# 3-oxoacyl-[acyl-carrier-protein] reductase (Tc00.1047053507049.60) in Trypanosoma cruzi [Q4DPX8]

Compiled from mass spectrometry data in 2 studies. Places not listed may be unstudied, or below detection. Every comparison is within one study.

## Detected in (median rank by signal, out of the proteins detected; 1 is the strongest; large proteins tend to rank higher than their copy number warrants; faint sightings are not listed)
epimastigotes  rank 920 of 7500 (1 study)
trypomastigotes  rank 1600 of 3400 (1 study)
cultured cells  rank 1300 of 1900 (1 study)
amastigotes  rank 3200 of 4700 (1 study)